== Myoferlin (Myof), Rattus norvegicus [A0A0G2K695] ==

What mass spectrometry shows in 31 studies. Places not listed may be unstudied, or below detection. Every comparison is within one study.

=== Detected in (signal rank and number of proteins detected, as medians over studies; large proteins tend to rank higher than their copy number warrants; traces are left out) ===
biotube graft | no. 16 of 1600 (1 study)
cardiomyocyte-neuron co-culture | no. 66 of 2500 (1 study)
astrocytes | no. 84 of 2200 (2 studies, 75 to 94)
R28 cells | no. 120 of 4200 (1 study)
cardiac fibroblasts | no. 110 of 2800 (1 study)
Sertoli cells | no. 160 of 4400 (1 study)
glomerulus | no. 390 of 6200 (1 study)
cardiomyocytes | no. 380 of 4200 (2 studies, 270 to 500)
bone marrow mesenchymal stromal cells | no. 530 of 7300 (1 study)
lung | no. 760 of 7600 (2 studies, 710 to 800)
kidney tubules | no. 1400 of 5900 (1 study)
kidney | no. 1600 of 7300 (3 studies, 1100 to 2900)
NR8383 cells | no. 1500 of 6000 (1 study)
skeletal muscle | no. 1400 of 3400 (1 study)
atrial cardiomyocytes | no. 2000 of 4400 (1 study)
spinal cord | no. 2600 of 6700 (2 studies, 1800 to 3400)
left atrium | no. 2400 of 5600 (1 study)
right atrium | no. 2400 of 5700 (1 study)
heart | no. 2800 of 6400 (3 studies, 1300 to 4100)
right ventricle | no. 2700 of 5300 (1 study)
prostate | no. 2400 of 3900 (1 study)
spermatocytes | no. 2500 of 4300 (1 study)
left ventricle | no. 2900 of 5400 (1 study)
spermatids | no. 2600 of 4200 (1 study)
submandibular gland | no. 3200 of 4700 (1 study)
neurointermediate lobe of pituitary | no. 4500 of 7400 (2 studies)
hippocampus | no. 5600 of 8500 (2 studies, 5200 to 6100)

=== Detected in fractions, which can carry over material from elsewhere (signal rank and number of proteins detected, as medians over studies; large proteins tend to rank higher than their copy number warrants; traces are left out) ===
L6 myoblasts, membranes | no. 2 of 6200 (1 study)
cardiomyocytes, membranes and myofilaments | no. 76 of 1500 (1 study)
right ventricle, mitochondria | no. 460 of 2500 (1 study)

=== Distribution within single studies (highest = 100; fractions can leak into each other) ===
lung 100, skeletal muscle 41, kidney 40, testis 8

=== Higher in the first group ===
Tbx18 transduction vs GFP transduction [neonatal rat ventricular myocytes in culture]: 2-fold (n=5)

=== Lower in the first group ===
3 days of differentiation vs undifferentiated myoblasts [membrane-enriched fraction of rat L6 myoblast cell line differentiated into myotubes]: 1.8-fold (n=3)
7-day myotubes vs undifferentiated myoblasts [membrane-enriched fraction of rat L6 myoblast cell line differentiated into myotubes]: 3.7-fold (n=3)

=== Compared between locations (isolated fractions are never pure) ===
C6 glioma cells vs astrocytes [Rattus norvegicus]: 16-fold lower (n=11)
cardiac fibroblasts vs cardiomyocytes [Rattus norvegicus]: 2-fold higher (n=3)
tubules vs glomeruli, after ex vivo perifusion [Rattus norvegicus]: 6.3-fold lower (n=3)
left atrium vs left ventricle [heart tissue of rats]: 1.7-fold higher (n=3)
lung vs kidney [Rattus norvegicus]: 2.3-fold higher (n=4)
testis vs kidney [Rattus norvegicus]: 5.1-fold lower (n=4)